Mus musculus Rhog, Rho-related GTP-binding protein RhoG [P84096] (entries 1 to 215 of 431)

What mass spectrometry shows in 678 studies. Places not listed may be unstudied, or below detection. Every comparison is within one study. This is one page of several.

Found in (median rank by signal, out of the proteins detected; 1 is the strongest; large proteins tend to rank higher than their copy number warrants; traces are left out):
liver-recruited macrophages: #76 of 4600 (1 study)
liver sinusoidal endothelial cells: #140 of 6500 (1 study)
splenic red pulp macrophages: #180 of 6400 (1 study)
cultured microglia: #200 of 7000 (1 study)
bone marrow-derived macrophages (Mus musculus with Mycobacterium avium): #120 of 2100 (1 study)
bone marrow neutrophils: #190 of 4000 (3 studies, 54 to 350)
forearm bone: #240 of 6400 (1 study)
spinal cord macrophages: #280 of 8400 (1 study)
pelvis: #250 of 6100 (1 study)
Hoxb8-derived neutrophils: #200 of 3900 (1 study)
calvaria: #220 of 4600 (1 study)
femur: #270 of 6200 (1 study)
preosteoclasts: #260 of 5600 (1 study)
marginal zone B cells: #260 of 4900 (1 study)
splenic marginal zone B cells: #260 of 4900 (1 study)
visceral adipose tissue: #350 of 8700 (1 study)
bone marrow monocytes: #250 of 4100 (1 study)
microglia: #300 of 6000 (9 studies, middle half 230 to 350)
lung neutrophils: #260 of 4000 (2 studies, 120 to 390)
peritoneal macrophages: #350 of 6800 (1 study)
Hoxb8-derived macrophages: #330 of 5100 (2 studies, 200 to 460)
immortalized bone marrow-derived macrophages: #320 of 4400 (5 studies, 290 to 990)
naive CD4+ T cells: #290 of 3500 (4 studies, 240 to 520)
bone marrow-derived macrophages: #290 of 3600 (13 studies, middle half 220 to 470)
macrophages: #420 of 5500 (2 studies, 340 to 490)
alveolar macrophages: #360 of 4000 (1 study)
blood myeloid cells: #440 of 6000 (1 study)
peritoneal mast cells: #390 of 4700 (1 study)
mast cells: #470 of 6600 (1 study)
spleen B cells: #470 of 5900 (2 studies, 330 to 610)
bone marrow inflammatory monocytes: #500 of 6700 (1 study)
monocytic MDSCs: #260 of 1900 (1 study)
bone marrow-derived dendritic cells: #350 of 2900 (2 studies, 150 to 540)
induced regulatory T cells: #400 of 3800 (1 study)
CD4+ T cells: #510 of 6100 (9 studies, middle half 420 to 900)
hematopoietic progenitor cells: #530 of 6600 (1 study)
splenic CD4+ T cells: #270 of 1700 (1 study)
B cells: #510 of 6000 (3 studies, 180 to 3000)
naive CD8+ T cells: #460 of 4700 (2 studies, 410 to 500)
preMegE bone marrow progenitors: #430 of 4200 (1 study)
blood basophils: #420 of 3700 (1 study)
bone marrow pro/pre-B cells: #460 of 4200 (1 study)
spleen: #580 of 6300 (12 studies, middle half 460 to 890)
J774A.1 cells: #560 of 5900 (1 study)
olfactory bulb: #530 of 5200 (2 studies, 410 to 640)
lineage-negative bone marrow cells: #480 of 4000 (1 study)
bone marrow: #500 of 4400 (4 studies, 270 to 2200)
natural killer cells: #510 of 4600 (2 studies, 510 to 520)
AML cells: #580 of 5600 (1 study)
synovial fluid: #340 of 2000 (1 study)
preCFU-E bone marrow progenitors: #520 of 4400 (1 study)
gonadal white adipocytes: #690 of 7600 (1 study)
mesangial cells: #470 of 3500 (1 study)
CD8+ T cells: #650 of 6500 (15 studies, middle half 480 to 1100)
IMG microglial cells: #740 of 7700 (2 studies, 540 to 950)
leukemia stem cells: #660 of 6100 (2 studies, 170 to 1200)
ventral mesencephalon: #330 of 1500 (1 study)
glomerular endothelial cells: #570 of 4000 (1 study)
cortical GFP-negative cells: #580 of 3900 (2 studies, 520 to 640)
T-cell blasts: #590 of 4100 (1 study)
bone marrow-derived dendritic cells (Mus musculus with Murine coronavirus): #470 of 2600 (1 study)
Hoxb8 progenitor cells: #650 of 4800 (1 study)
thymus: #860 of 7800 (3 studies, 390 to 2000)
peritoneal exudate cells: #670 of 4700 (1 study)
medial forebrain bundle: #380 of 1500 (1 study)
MutuDC cells: #790 of 6400 (1 study)
gastric epithelial cells: #660 of 4400 (1 study)
caudate putamen: #400 of 1500 (1 study)
kidney abscess (Mus musculus with Staphylococcus aureus): #480 of 2100 (1 study)
activated B cells: #930 of 7800 (2 studies, 820 to 1000)
spinal cord: #600 of 3300 (6 studies, 150 to 1400)
thalamus: #760 of 5200 (2 studies, 360 to 1200)
striatum: #730 of 4700 (9 studies, middle half 540 to 1100)
corpus callosum: #770 of 5100 (2 studies, 170 to 1400)
lung: #780 of 5000 (21 studies, middle half 520 to 920)
hippocampal graft (Homo sapiens with Mus musculus): #960 of 7600 (1 study)
osteoclasts: #660 of 3400 (1 study)
frontal cortex: #730 of 4200 (3 studies, 410 to 800)
liver endothelial cells: #740 of 4100 (1 study)
activated splenocytes: #820 of 5000 (1 study)
immortalized macrophages: #690 of 3400 (2 studies, 170 to 1200)
T cells: #840 of 5100 (4 studies, 430 to 1200)
ventral tegmental area: #670 of 3200 (1 study)
Th2 cells: #1000 of 7200 (2 studies, 960 to 1100)
activated T cells: #580 of 2300 (1 study)
γδT17 cells: #950 of 6100 (1 study)
cytotoxic T cells: #1000 of 6600 (5 studies, 820 to 1100)
cancer-associated fibroblasts: #920 of 5500 (1 study)
RAW264.7 cells: #870 of 4900 (5 studies, 620 to 1000)
BV-2 cells: #980 of 6000 (5 studies, 270 to 2300)
BMA3.1A7 cells: #960 of 5500 (1 study)
pulmonary artery smooth muscle cells: #600 of 2200 (1 study)
brainstem: #900 of 5000 (2 studies, 410 to 1400)
colon (Mus musculus with Citrobacter rodentium): #890 of 4700 (1 study)
dorsal root ganglion: #1200 of 7900 (3 studies, 980 to 1500)
pancreatic cancer organoids: #980 of 5100 (1 study)
thoracic aorta: #1300 of 7900 (1 study)
spleen T cells: #830 of 3300 (1 study)
embryo: #1100 of 5700 (1 study)
subcutaneous white adipose tissue: #1100 of 6100 (3 studies, 1100 to 4000)
colon epithelium (Mus musculus with Citrobacter rodentium): #1200 of 6300 (1 study)
kidney glomerulus: #1400 of 8800 (1 study)
circle of Willis: #950 of 4000 (1 study)
sciatic nerve: #1100 of 5500 (6 studies, 740 to 1600)
Ba/F3 cells: #1100 of 4900 (3 studies, 810 to 1200)
bronchoalveolar lavage fluid: #670 of 1900 (2 studies, 490 to 840)
lymph node T cells: #1300 of 7000 (1 study)
calvarial osteoblasts: #1100 of 4800 (1 study)
pre-B cells: #880 of 3000 (2 studies, 570 to 1200)
ML-1 cells: #1400 of 7000 (1 study)
hepatoma cells: #1500 of 8600 (1 study)
activated CD4+ T cells: #1100 of 4600 (2 studies, 1000 to 1200)
head: #1300 of 5800 (1 study)
GT1-7 cells: #1000 of 3700 (1 study)
paw skin: #1400 of 6900 (2 studies, 1300 to 1500)
brain: #1200 of 5000 (43 studies, middle half 1000 to 1800)
astrocytes: #1400 of 6800 (2 studies, 970 to 1900)
B16 cells: #1300 of 5600 (1 study)
podocytes: #1000 of 3500 (1 study)
Th17 cells: #1200 of 4600 (2 studies, 650 to 1700)
blood progenitor cells: #1600 of 8300 (1 study)
glomerulus: #1100 of 4200 (5 studies, 440 to 1500)
brain endothelial cells: #1200 of 4300 (5 studies, 710 to 1600)
cecum: #1200 of 4200 (1 study)
hippocampus: #1200 of 4300 (40 studies, middle half 960 to 1600)
subcutaneous adipose tissue: #1400 of 6200 (2 studies, 390 to 2500)
epididymal white adipose tissue: #1200 of 4800 (5 studies, 270 to 1600)
trachea: #650 of 1300 (1 study)
lung tumor: #1300 of 5000 (2 studies, 620 to 2000)
ileum: #1400 of 6100 (1 study)
Hoxb8-FL cells: #950 of 2600 (1 study)
cerebellum: #1300 of 4500 (10 studies, middle half 510 to 2200)
back skin: #1100 of 3600 (1 study)
pericytes: #1400 of 5000 (1 study)
cerebral cortex: #1300 of 4800 (14 studies, middle half 770 to 1900)
hypothalamus: #1200 of 3900 (9 studies, middle half 760 to 1900)
glomeruli: #1900 of 9700 (1 study)
NCU10K cells: #1200 of 3600 (1 study)
Purkinje cells: #1000 of 2600 (1 study)
MPC3 cells: #1000 of 2500 (1 study)
colon: #1200 of 3900 (9 studies, middle half 990 to 1400)
suprachiasmatic nucleus: #770 of 1500 (1 study)
stomach: #1800 of 8000 (2 studies)
sublingual gland: #1300 of 3900 (1 study)
bEnd.3 cells: #1500 of 5300 (2 studies, 1100 to 1800)
small intestine: #1700 of 6900 (1 study)
N9 microglia: #1600 of 6300 (1 study)
hepatocytes: #1700 of 6600 (3 studies, 1100 to 2300)
abscess interface (Mus musculus with Staphylococcus aureus): #970 of 2200 (1 study)
RAW264.7 cells (Mus musculus with Streptococcus suis): #1100 of 2800 (1 study)
B16-F10 cells: #1800 of 7400 (1 study)
pancreatic cancer cells: #1800 of 7100 (1 study)
TtT/GF cells: #930 of 2000 (1 study)
pancreatic islets: #1600 of 5900 (5 studies, 1300 to 2800)
fetal liver HSPCs: #1300 of 3800 (1 study)
dorsal root ganglion macrophages: #910 of 1900 (1 study)
MH22a cells: #1700 of 6300 (1 study)
small cell lung cancer cells: #1600 of 5700 (1 study)
Hepa 1-6 cells: #1700 of 6100 (2 studies, 1100 to 2300)
MEF cells: #1600 of 5100 (1 study)
cortical thymic epithelial cells: #1200 of 2900 (1 study)
cortex: #1400 of 4200 (3 studies, 260 to 3600)
lung fibroblasts: #1900 of 7100 (1 study)
prefrontal cortex: #1700 of 5600 (4 studies, 530 to 2200)
AML12 cells: #1400 of 4100 (3 studies, 1400 to 1900)
KP-1 cells: #1400 of 3600 (1 study)
tenocytes: #1800 of 6200 (1 study)
primary myoblasts: #1600 of 5000 (2 studies, 1200 to 2000)
posterior presomitic mesoderm: #2000 of 7400 (1 study)
motor cortex: #1000 of 2100 (1 study)
submandibular gland: #1400 of 3900 (1 study)
brown adipose tissue: #1600 of 4600 (9 studies, middle half 1500 to 1900)
C2C12 cells: #1800 of 6100 (2 studies, 1700 to 2000)
cecal submucosal edema: #1100 of 2100 (1 study)
adipose tissue: #1900 of 6500 (1 study)
reticulocytes: #1100 of 2000 (1 study)
proximal colon: #1800 of 5900 (1 study)
aortic arch: #980 of 1700 (1 study)
aorta: #1500 of 4000 (4 studies, 1300 to 2700)
distal colon: #1900 of 6000 (1 study)
intestinal epithelial cells: #2100 of 7300 (1 study)
fibroblasts: #1900 of 6400 (2 studies, 1900 to 2000)
hippocampal CA pyramidal cell layer: #1500 of 3800 (1 study)
lung adenocarcinoma cells: #1900 of 5500 (1 study)
kidney (Mus musculus with Mouse kidney parvovirus): #1100 of 2100 (1 study)
neural stem cells: #2000 of 6500 (2 studies, 1700 to 2300)
LLC cells: #1900 of 5500 (1 study)
aortic root: #1300 of 2400 (1 study)
kidney medullary cells: #1700 of 4200 (1 study)
saliva: #1400 of 2700 (1 study)
embryonic fibroblasts: #1800 of 5000 (25 studies, middle half 1300 to 2300)
KPK cells: #1600 of 3700 (1 study)
pancreas: #2300 of 7400 (2 studies, 1900 to 2600)
intestinal organoids: #1800 of 4600 (3 studies, 1600 to 2000)
kidney: #1900 of 5200 (18 studies, middle half 1700 to 2700)
colon epithelial cells: #1800 of 4700 (5 studies, 1500 to 2100)
skin: #1400 of 2700 (3 studies, 740 to 1500)
nucleus pulposus: #1700 of 4300 (1 study)
prostate: #1500 of 3100 (2 studies, 1400 to 1600)
soleus muscle: #1900 of 4900 (4 studies, 1800 to 2800)
forebrain: #2400 of 7600 (1 study)
heart: #1900 of 4800 (17 studies, middle half 1500 to 2100)
alveolar type 2 cells: #1700 of 3700 (1 study)
tendon: #1500 of 3000 (2 studies)
cortical astrocytes: #2200 of 6500 (1 study)
lymph node fibroblastic reticular cells: #1400 of 2800 (1 study)
granulosa cells: #1600 of 3200 (1 study)
dentate gyrus: #1900 of 4700 (1 study)
cardiac outflow tract: #2200 of 6200 (1 study)
nucleus accumbens: #1200 of 1900 (3 studies, 520 to 1900)
intestine: #2200 of 6000 (4 studies, 1100 to 3000)
forepaw: #1700 of 3500 (1 study)
back skin dermis: #1200 of 1900 (1 study)
peripheral nerve: #1500 of 2900 (1 study)
Y1 cells: #1700 of 3400 (1 study)